Title: PAF1 Proteasome subunit alpha type-1-A in Arabidopsis thaliana

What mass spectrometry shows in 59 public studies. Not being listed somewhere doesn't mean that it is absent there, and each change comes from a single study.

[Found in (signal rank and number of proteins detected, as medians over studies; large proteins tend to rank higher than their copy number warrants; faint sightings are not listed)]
- mature pollen; rank 190 of 3700 (1 study)
- cell suspension culture; rank 300 of 4800 (1 study)
- seed; rank 370 of 4600 (2 studies)
- embryo; rank 240 of 1900 (1 study)
- leaf epidermis; rank 440 of 3700 (1 study)
- leaf epidermis (Arabidopsis thaliana with Fusarium graminearum); rank 440 of 3600 (1 study)
- root; rank 560 of 4700 (6 studies, 400 to 4600)
- cultured cells; rank 570 of 3500 (3 studies, 410 to 630)
- whole plant; rank 690 of 4600 (5 studies, 470 to 2200)
- rosette; rank 720 of 3100 (4 studies, 390 to 1500)
- seedling; rank 770 of 3300 (15 studies, middle half 620 to 1200)
- leaf; rank 850 of 3000 (9 studies, middle half 670 to 940)
- shoot; rank 1000 of 4100 (6 studies, 290 to 3300)
- seedling (Arabidopsis thaliana with Actinacidiphila cocklensis); rank 830 of 2400 (1 study)
- seedling (Arabidopsis thaliana with Actinacidiphila bryophytorum); rank 880 of 2400 (1 study)

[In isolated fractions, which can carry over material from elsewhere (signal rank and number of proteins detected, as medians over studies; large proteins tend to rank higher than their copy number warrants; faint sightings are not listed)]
- cell suspension culture, soluble fraction; rank 220 of 6000 (1 study)
- hypocotyl, cytosol; rank 240 of 2900 (1 study)
- seed, monosomes; rank 420 of 6300 (1 study)
- leaf apoplast, apoplastic fluid; rank 330 of 1800 (1 study)
- leaf apoplast, apoplastic fluid (Arabidopsis thaliana with Albugo laibachii); rank 380 of 2000 (1 study)
- leaf, membranes; rank 440 of 2600 (1 study)
- leaf apoplast, apoplastic fluid (Arabidopsis thaliana with Albugo candida); rank 440 of 2000 (1 study)
- seed, polysomes; rank 720 of 5300 (1 study)
- leaf, cell wall; rank 550 of 2300 (1 study)
- inflorescence, nuclei-enriched extract; rank 770 of 3200 (1 study)

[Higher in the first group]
- apoplastic cell wall-associated proteins extracted with CaCl2 from rosettes of Arabidopsis thaliana accession Col-0; cold acclimation vs non-acclimated: 3.3-fold (n=4)
- seeds of Arabidopsis thaliana accession Cvi-0 vs seeds of Arabidopsis thaliana accession Col-0; Cvi-0 vs Col-0, imbibed seeds, monosomal fraction: 2.6-fold (n=3)
- seeds of Arabidopsis thaliana accession Cvi-0 vs seeds of Arabidopsis thaliana accession Col-0; Cvi-0 vs Col-0, imbibed seeds, polysomal fraction: 2.3-fold (n=3)
- Arabidopsis thaliana plants; nitrogen starvation vs control with nitrogen, in atg5 knockout: 1.5-fold (n=4)
- Arabidopsis thaliana plants; nitrogen starvation vs control with nitrogen, in atg7 knockout: 1.7-fold (n=4)

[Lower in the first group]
- rosettes of Arabidopsis thaliana plants; rve4/6/8 mutant vs wild type, both at ZT12: 1.6-fold (n=4)

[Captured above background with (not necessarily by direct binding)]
- affinity purifications from Arabidopsis thaliana seedlings; PAG1 pull-down vs untagged Col-0 control, both without ATP: 140-fold (n=3)
- affinity purifications from Arabidopsis thaliana seedlings; RPT4a pull-down vs untagged Col-0 control, both without ATP: 6.6-fold (n=3)
- anti-HA immunoprecipitates from Arabidopsis thaliana seedlings; 3HA-FBW2 pull-down vs Col-0 control: quantified only in FBW2 bait (n=4)
- anti-HA immunoprecipitates from Arabidopsis thaliana seedlings; 3HA-FBW2 pull-down in ago1-27 mutant vs Col-0 control: quantified only in FBW2 in ago1-27 (n=4)

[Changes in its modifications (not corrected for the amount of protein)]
- S92 phosphorylation (P34066): Arabidopsis thaliana suspension cell cultures; phosphate vs phosphate-starved: 11-fold higher (n=4)
- S96 phosphorylation (P34066): Arabidopsis thaliana suspension cell cultures; phosphate vs phosphate-starved: 11-fold higher (n=4)